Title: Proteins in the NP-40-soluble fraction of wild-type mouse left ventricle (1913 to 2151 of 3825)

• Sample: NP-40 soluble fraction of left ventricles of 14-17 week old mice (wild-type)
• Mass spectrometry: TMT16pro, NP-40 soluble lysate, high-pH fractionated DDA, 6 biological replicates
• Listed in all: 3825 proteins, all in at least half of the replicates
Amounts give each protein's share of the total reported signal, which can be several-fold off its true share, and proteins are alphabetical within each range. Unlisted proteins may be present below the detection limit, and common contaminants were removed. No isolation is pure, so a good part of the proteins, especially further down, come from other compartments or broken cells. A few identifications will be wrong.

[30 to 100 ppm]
Abcb10 (ATP-binding cassette sub-family B member 10, mitochondrial): known location: mitochondrion; Abhd11 (sn-1-specific diacylglycerol lipase ABHD11): known location: mitochondrion; Acta1 (Actin, alpha skeletal muscle): known location: cytoplasm and cytoskeleton; Actr10 (Actin-related protein 10): known location: cytoplasm and cytoskeleton; Agap1 (Arf-GAP with GTPase, ANK repeat and PH domain-containing protein 1): known location: cytoplasm; Ago1 (Protein argonaute-1): known location: cytoplasm and p-body; Ahsa2 (Activator of 90 kDa heat shock protein ATPase homolog 2); Akap6 (A kinase (PRKA) anchor protein 6); Aldh16a1 (Aldehyde dehydrogenase family 16 member A1); Aldh1b1 (Aldehyde dehydrogenase X, mitochondrial): known location: mitochondrion; Alox12 (Polyunsaturated fatty acid lipoxygenase ALOX12): known location: cytoplasm and cytosol; Alox5 (Polyunsaturated fatty acid 5-lipoxygenase): known location: cytoplasm and nucleus; Alpk2 (Alpha-protein kinase 2): known location: basolateral cell membrane; Ambp (Protein AMBP): known location: secreted and endoplasmic reticulum; Apip (Methylthioribulose-1-phosphate dehydratase): known location: cytoplasm; Arglu1 (Arginine and glutamate-rich protein 1): known location: nucleus and chromosome; Arrb1 (Beta-arrestin-1): known location: cytoplasm and nucleus; Atp13a1 (Endoplasmic reticulum transmembrane helix translocase): known location: endoplasmic reticulum; Atp8a1 (Phospholipid-transporting ATPase IA): known location: cytoplasmic vesicle and secretory vesicle; Aup1 (Lipid droplet-regulating VLDL assembly factor AUP1): known location: endoplasmic reticulum and lipid droplet; Azgp1 (Zinc-alpha-2-glycoprotein): known location: secreted; Blmh (Bleomycin hydrolase): known location: cytoplasm and cytoplasmic granule; Bnip1 (Vesicle transport protein SEC20): known location: endoplasmic reticulum and mitochondrion; C4bpa (C4b-binding protein): known location: secreted; Cab39 (Calcium-binding protein 39): known location: cytoplasm; Camk2a (Calcium/calmodulin-dependent protein kinase type II subunit alpha): known location: cytoplasm and synapse.
Capns1 (Calpain small subunit 1): known location: cytoplasm and cell membrane; Capza1 (F-actin-capping protein subunit alpha-1): known location: cytoplasm and cytoskeleton; Ccdc9 (Coiled-coil domain-containing protein 9); Cd34 (Hematopoietic progenitor cell antigen CD34): known location: membrane; Cd47 (Leukocyte surface antigen CD47): known location: cell membrane; Cdc5l (Cell division cycle 5-like protein): known location: nucleus and cytoplasm; Cdv3 (Protein CDV3): known location: cytoplasm; CEFIP (Cardiac-enriched FHL2-interacting protein): known location: cytoplasm and myofibril; Cert1 (Ceramide transfer protein): known location: cytoplasm and Golgi; Chd4 (Chromodomain-helicase-DNA-binding protein 4): known location: nucleus and cytoplasm; Chordc1 (Cysteine and histidine-rich domain-containing protein 1); Cisd1 (CDGSH iron-sulfur domain-containing protein 1): known location: mitochondrion; Clic4 (Chloride intracellular channel protein 4): known location: cytoplasm and cytoskeleton; Cog6 (Conserved oligomeric Golgi complex subunit 6): known location: Golgi; Col18a1 (Collagen alpha-1(XVIII) chain): known location: secreted and extracellular space; Corin (Atrial natriuretic peptide-converting enzyme): known location: cell membrane and secreted; Cox7a1 (Cytochrome c oxidase subunit 7A1, mitochondrial): known location: mitochondrion; Cpe (Carboxypeptidase E): known location: cytoplasmic vesicle and secretory vesicle; Cpq (Carboxypeptidase Q): known location: endoplasmic reticulum and Golgi; Cpsf7 (Cleavage and polyadenylation specificity factor subunit 7): known location: nucleus and cytoplasm; Crk (Adapter molecule crk): known location: cytoplasm and cell membrane; Cstf3 (Cleavage stimulation factor subunit 3): known location: nucleus; Cyb5r1 (NADH-cytochrome b5 reductase 1): known location: membrane; Dcaf6 (DDB1- and CUL4-associated factor 6): known location: nucleus; Dcps (m7GpppX diphosphatase): known location: cytoplasm and nucleus; Dctn6 (Dynactin subunit 6): known location: cytoplasm and cytoskeleton.
Ddx23 (RNA helicase); Dennd4c (DENN domain-containing protein 4C): known location: cytoplasmic vesicle membrane and cell membrane; Dis3 (Exosome complex exonuclease RRP44): known location: cytoplasm and nucleus; Dkc1 (H/ACA ribonucleoprotein complex subunit DKC1): known location: nucleus and nucleolus; Dock1 (Dedicator of cytokinesis protein 1): known location: cytoplasm and membrane; Dock6 (Dedicator of cytokinesis protein 6): known location: cytoplasm and perinuclear region; Dsg2 (Desmoglein-2): known location: cell membrane and cell junction; Efr3a (Protein EFR3 homolog A): known location: cell membrane and cytoplasm; Eif2b5 (Translation initiation factor eIF2B subunit epsilon): known location: cytoplasm and cytosol; Eif4a3 (Eukaryotic initiation factor 4A-III): known location: nucleus and cytoplasm; Eif4g3 (Eukaryotic translation initiation factor 4 gamma 3); Emc1 (ER membrane protein complex subunit 1): known location: endoplasmic reticulum; Eral1 (GTPase Era, mitochondrial): known location: mitochondrion; Exoc3 (Exocyst complex component 3): known location: cytoplasm and perinuclear region; Exoc4 (Exocyst complex component 4): known location: midbody and midbody ring; Exoc7 (Exocyst complex component 7): known location: cytoplasm and cytosol; Exosc10 (Exosome complex component 10): known location: cytoplasm and nucleus; Fah (Fumarylacetoacetase); Fars2 (Phenylalanine--tRNA ligase, mitochondrial): known location: mitochondrion; Fermt3 (Fermitin family homolog 3): known location: cell projection and podosome; Fis1 (Mitochondrial fission 1 protein): known location: mitochondrion and peroxisome; Fmo2 (Dimethylaniline monooxygenase [N-oxide-forming] 2): known location: microsome membrane and endoplasmic reticulum; Fn3krp (Ketosamine-3-kinase); Fnbp1 (Formin-binding protein 1): known location: cytoplasm and cytoskeleton; Galm (Galactose mutarotase): known location: cytoplasm; Gap43 (Neuromodulin): known location: cell membrane and cell projection.
Gcn1 (Stalled ribosome sensor GCN1): known location: cytoplasm; Gga1 (ADP-ribosylation factor-binding protein GGA1): known location: Golgi and endosome membrane; Glo1 (Lactoylglutathione lyase); Gna12 (Guanine nucleotide-binding protein subunit alpha-12): known location: cell membrane and lateral cell membrane; Gnl1 (Guanine nucleotide-binding protein-like 1); Golga5 (Golgin subfamily A member 5): known location: Golgi; Gopc (Golgi-associated PDZ and coiled-coil motif-containing protein): known location: cytoplasm and Golgi; Grb14 (Growth factor receptor-bound protein 14): known location: cytoplasm and endosome membrane; Grb2 (Growth factor receptor-bound protein 2): known location: nucleus and cytoplasm; H1-3 (Histone H1.3): known location: nucleus and chromosome; Habp2 (Factor VII-activating protease): known location: secreted; Habp4 (Intracellular hyaluronan-binding protein 4): known location: nucleus and cytoplasm; Hars2 (Histidine--tRNA ligase, mitochondrial): known location: mitochondrion; Hcfc1 (Host cell factor 1): known location: nucleus and cytoplasm; Hint1 (Adenosine 5'-monophosphoramidase HINT1): known location: cytoplasm and nucleus; Hmbs (Porphobilinogen deaminase): known location: cytoplasm and cytosol; Hspa12a (Heat shock 70 kDa protein 12A): known location: cytoplasm and nucleus; Hspb2 (Heat shock protein beta-2): known location: cytoplasm and nucleus; Insr (Insulin receptor): known location: cell membrane and recycling endosome membrane; Ints3 (Integrator complex subunit 3): known location: nucleus and cytoplasm; Itga6 (Integrin alpha-6): known location: cell membrane; Itgav (Integrin alpha-V): known location: cell membrane and cell junction; Jak1 (Tyrosine-protein kinase JAK1): known location: endomembrane system; Kpna6 (Importin subunit alpha-7): known location: cytoplasm; Larp1b (La ribonucleoprotein 1B); Larp4b (La-related protein 4B): known location: cytoplasm and cytosol.
Ldhd (Probable D-lactate dehydrogenase, mitochondrial): known location: mitochondrion; Lig3 (DNA ligase 3): known location: nucleus; Lipt2 (Octanoyl-[acyl-carrier-protein]:protein N-octanoyltransferase LIPT2, mitochondrial): known location: mitochondrion; Lmf2 (Lipase maturation factor 2): known location: endoplasmic reticulum; Lyar (Cell growth-regulating nucleolar protein): known location: nucleus and nucleolus; Magt1 (Dolichyl-diphosphooligosaccharide--protein glycosyltransferase subunit MAGT1): known location: cell membrane and endoplasmic reticulum; Map2k2 (Dual specificity mitogen-activated protein kinase kinase 2): known location: cytoplasm and membrane; Mapk9 (Mitogen-activated protein kinase 9): known location: cytoplasm and nucleus; Mavs (Mitochondrial antiviral-signaling protein): known location: mitochondrion and peroxisome; Mbl2 (Mannose-binding protein C): known location: secreted; Mcur1 (Mitochondrial calcium uniporter regulator 1): known location: mitochondrion; Mecr (Enoyl-[acyl-carrier-protein] reductase, mitochondrial): known location: mitochondrion; Mif (Macrophage migration inhibitory factor): known location: secreted and cytoplasm; Mob2 (MOB kinase activator 2): known location: nucleus and cytoplasm; Mogs (Mannosyl-oligosaccharide glucosidase): known location: endoplasmic reticulum; Mpp1 (55 kDa erythrocyte membrane protein): known location: cell membrane and cell projection; Mrc1 (Macrophage mannose receptor 1): known location: endosome membrane and cell membrane; Mrpl47 (Large ribosomal subunit protein uL29m): known location: mitochondrion; Mrpl58 (Large ribosomal subunit protein mL62): known location: mitochondrion; Mrpl9 (Large ribosomal subunit protein bL9m): known location: mitochondrion; Mrps10 (Small ribosomal subunit protein uS10m): known location: mitochondrion; Mrps18a (Large ribosomal subunit protein mL66): known location: mitochondrion; Mrps25 (Small ribosomal subunit protein mS25): known location: mitochondrion; Mrps30 (Large ribosomal subunit protein mL65): known location: mitochondrion; Mtch1 (Mitochondrial carrier homolog 1): known location: mitochondrion; Mtnd4 (NADH-ubiquinone oxidoreductase chain 4): known location: mitochondrion.
Mtx1 (Metaxin-1): known location: mitochondrion; Nae1 (NEDD8-activating enzyme E1 regulatory subunit): known location: cell membrane; Nagk (N-acetyl-D-glucosamine kinase); Nars2 (Asparaginyl-tRNA synthetase): known location: mitochondrion; Ndufb3 (NADH dehydrogenase [ubiquinone] 1 beta subcomplex subunit 3): known location: mitochondrion; Ndufb4 (NADH dehydrogenase [ubiquinone] 1 beta subcomplex subunit 4): known location: mitochondrion; Ndufb9 (NADH dehydrogenase [ubiquinone] 1 beta subcomplex subunit 9): known location: mitochondrion; Nln (Neurolysin, mitochondrial): known location: mitochondrion and cytoplasm; Nos3 (Nitric oxide synthase 3): known location: membrane and caveola; Nppa (Natriuretic peptides A): known location: secreted and perikaryon; Ntn1 (Netrin-1): known location: secreted and cytoplasm; Nxf1 (Nuclear RNA export factor 1): known location: nucleus and nucleoplasm; Ociad1 (OCIA domain-containing protein 1): known location: endosome; Optn (Optineurin): known location: cytoplasm and perinuclear region; Oxa1l (Mitochondrial inner membrane protein OXA1L): known location: mitochondrion; P01631 (Ig kappa chain V-II region 26-10); P01643 (Ig kappa chain V-V region MOPC 173); P4ha1 (Prolyl 4-hydroxylase subunit alpha-1): known location: endoplasmic reticulum; Pak2 (Serine/threonine-protein kinase PAK 2): known location: cytoplasm and nucleus; Palmd (Palmdelphin): known location: cytoplasm and cell projection; Pam16 (Mitochondrial import inner membrane translocase subunit TIM16): known location: mitochondrion; Paqr9 (Membrane progesterone receptor epsilon): known location: cell membrane; Parp4 (Protein mono-ADP-ribosyltransferase PARP4): known location: cytoplasm and nucleus; Pdlim1 (PDZ and LIM domain protein 1): known location: cytoplasm and cytoskeleton; Pdxk (Pyridoxal kinase): known location: cytoplasm and cytosol; Pelo (Protein pelota homolog): known location: cytoplasm.
Phpt1 (14 kDa phosphohistidine phosphatase): known location: cytoplasm; Plcd3 (1-phosphatidylinositol 4,5-bisphosphate phosphodiesterase delta-3): known location: membrane and cytoplasm; Plcg2 (1-phosphatidylinositol 4,5-bisphosphate phosphodiesterase gamma-2): known location: membrane raft; Plvap (Plasmalemma vesicle-associated protein): known location: cell membrane and membrane; Ppip5k1 (Inositol hexakisphosphate and diphosphoinositol-pentakisphosphate kinase 1): known location: cytoplasm and cytosol; Ppm1g (Protein phosphatase 1G): known location: nucleus and membrane; Ppp1r3d (Protein phosphatase 1 regulatory subunit); Prdx6 (Peroxiredoxin-6): known location: cytoplasm and lysosome; Prkcb (Protein kinase C beta type): known location: cytoplasm and nucleus; Psmd14 (26S proteasome non-ATPase regulatory subunit 14); Psmg2 (Proteasome assembly chaperone 2): known location: nucleus; Purb (Transcriptional regulator protein Pur-beta): known location: nucleus; Rabep1 (Rab GTPase-binding effector protein 1): known location: cytoplasm and early endosome; Ralgapa1 (Ral GTPase-activating protein subunit alpha-1): known location: cytoplasm and nucleus; Rbm26 (RNA-binding protein 26); Rcc1l (RCC1-like G exchanging factor-like protein): known location: mitochondrion; Rer1 (Protein RER1): known location: Golgi; Rhog (Rho-related GTP-binding protein RhoG): known location: cell membrane; Rhot1 (Mitochondrial Rho GTPase 1): known location: mitochondrion; Rnf207 (RING finger protein 207): known location: cytoplasm; Rpl32 (Large ribosomal subunit protein eL32): known location: cytoplasm; Rplp2 (Large ribosomal subunit protein P2); Rpusd4 (Pseudouridylate synthase RPUSD4, mitochondrial): known location: mitochondrion and nucleus; Sae1 (SUMO-activating enzyme subunit 1): known location: nucleus; Scarb2 (Lysosome membrane protein 2): known location: lysosome; Sec31b (Protein transport protein Sec31B): known location: cytoplasm and cytoplasmic vesicle.
Sec61a1 (Protein transport protein Sec61 subunit alpha isoform 1): known location: endoplasmic reticulum; Septin8 (Septin-8): known location: cytoplasm and cytoskeleton; Set (Protein SET): known location: cytoplasm and cytosol; Sgcb (Beta-sarcoglycan): known location: cell membrane and sarcolemma; Sik3 (Serine/threonine-protein kinase SIK3): known location: cytoplasm; Sirt5 (NAD-dependent protein deacylase sirtuin-5, mitochondrial): known location: mitochondrion and cytoplasm; Snrnp70 (U1 small nuclear ribonucleoprotein 70 kDa): known location: nucleus and nucleoplasm; Snx9 (Sorting nexin-9): known location: cytoplasmic vesicle membrane and cell membrane; Srprb (Signal recognition particle receptor subunit beta): known location: endoplasmic reticulum; Srsf10 (Serine/arginine-rich splicing factor 10): known location: nucleus; Sspn (Sarcospan): known location: cell membrane and sarcolemma; Stab1 (Stabilin-1): known location: membrane; Stat3 (Signal transducer and activator of transcription 3): known location: cytoplasm and nucleus; Stat5a (Signal transducer and activator of transcription 5A): known location: cytoplasm and nucleus; Stk10 (Serine/threonine-protein kinase 10): known location: cell membrane; Stk24 (Serine/threonine-protein kinase 24): known location: cytoplasm and nucleus; Stk38 (Serine/threonine-protein kinase 38): known location: nucleus and cytoplasm; Stx4 (Syntaxin-4): known location: cell membrane and cell projection; Stx7 (Syntaxin-7): known location: early endosome membrane; Stxbp1 (Syntaxin-binding protein 1): known location: cytoplasm and cytosol; Sub1 (Activated RNA polymerase II transcriptional coactivator p15): known location: nucleus; Sugt1 (Protein SGT1 homolog): known location: cytoplasm and nucleus; Supt5h (Transcription elongation factor SPT5): known location: nucleus; Swap70 (Switch-associated protein 70): known location: cytoplasm and cell membrane; Sympk (Symplekin): known location: cytoplasm and cytoskeleton; Sypl1 (Synaptophysin-like protein 1): known location: cytoplasmic vesicle membrane and melanosome.
Taok3 (Serine/threonine-protein kinase TAO3): known location: cytoplasm and cell membrane; Tbcc (Tubulin-specific chaperone C): known location: cytoplasm; Tcerg1 (Transcription elongation regulator 1): known location: nucleus; Tcf25 (Ribosome quality control complex subunit TCF25): known location: nucleus and cytoplasm; Tdrd3 (Tudor domain-containing protein 3): known location: cytoplasm and nucleus; Tfb2m (Dimethyladenosine transferase 2, mitochondrial): known location: mitochondrion; Them6 (Protein THEM6): known location: secreted; Timm21 (Mitochondrial import inner membrane translocase subunit Tim21): known location: mitochondrion; Trappc2l (Trafficking protein particle complex subunit 2-like protein): known location: cytoplasm and perinuclear region; Trappc5 (Trafficking protein particle complex subunit 5): known location: Golgi and endoplasmic reticulum; Trim3 (Tripartite motif-containing protein 3): known location: cytoplasm and early endosome; Trim54 (Tripartite motif-containing protein 54): known location: cytoplasm and cytoskeleton; Tut7 (Terminal uridylyltransferase 7): known location: cytoplasm; U2af1 (Splicing factor U2AF 35 kDa subunit): known location: nucleus; Uba3 (NEDD8-activating enzyme E1 catalytic subunit); Uba5 (Ubiquitin-like modifier-activating enzyme 5): known location: cytoplasm and nucleus; Uba6 (Ubiquitin-like modifier-activating enzyme 6); Uqcr10 (Cytochrome b-c1 complex subunit 9): known location: mitochondrion; Uqcrb (Cytochrome b-c1 complex subunit 7): known location: mitochondrion; Usp13 (Ubiquitin carboxyl-terminal hydrolase 13): known location: cytoplasm; Vapa (Vesicle-associated membrane protein-associated protein A): known location: endoplasmic reticulum and cell membrane; Vps18 (Vacuolar protein sorting-associated protein 18 homolog): known location: late endosome membrane and lysosome; Vps26b (Vacuolar protein sorting-associated protein 26B): known location: cytoplasm and membrane; Wasl (Actin nucleation-promoting factor WASL): known location: cytoplasm and cytoskeleton; Wipi2 (WD repeat domain phosphoinositide-interacting protein 2): known location: preautophagosomal structure membrane; Xab2 (Pre-mRNA-splicing factor SYF1): known location: nucleus.
Xrn1 (5'-3' exoribonuclease 1): known location: cytoplasm; Ythdc2 (3'-5' RNA helicase YTHDC2): known location: cytoplasm and perinuclear region; Zfyve21 (Zinc finger FYVE domain-containing protein 21): known location: cell junction and focal adhesion; Znf512 (Zinc finger protein 512): known location: nucleus; Znfx1 (NFX1-type zinc finger-containing protein 1): known location: mitochondrion and cytoplasm.